FCPB (Fucoxanthin-chlorophyll a-c binding protein B, chloroplastic), Phaeodactylum tricornutum

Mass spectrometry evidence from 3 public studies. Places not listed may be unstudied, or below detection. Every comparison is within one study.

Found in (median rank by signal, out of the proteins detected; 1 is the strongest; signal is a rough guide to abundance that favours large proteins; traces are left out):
* cultured cells — no. 200 of 3800 (3 studies, 170 to 470)
* cultured cells (Phaeodactylum tricornutum with Rhodophyticola sp.) — no. 440 of 4600 (1 study)
* cultured cells (Phaeodactylum tricornutum with Marinobacter sp.) — no. 480 of 4300 (1 study)